Title: CD630_28430 – Zinc-binding dehydrogenase, Clostridioides difficile

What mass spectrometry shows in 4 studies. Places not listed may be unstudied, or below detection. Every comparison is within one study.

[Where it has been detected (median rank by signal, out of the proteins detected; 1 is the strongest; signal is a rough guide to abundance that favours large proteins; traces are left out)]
cultured cells (Clostridioides difficile with Agathobacter rectalis) [#420 of 1700 (1 study)]
cultured cells [#480 of 1600 (3 studies, 310 to 530)]

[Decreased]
spores vs vegetative cells [spores of Clostridioides difficile 630 vs vegetative cells of Clostridioides difficile 630 grown in culture]: 9.8× (n=3)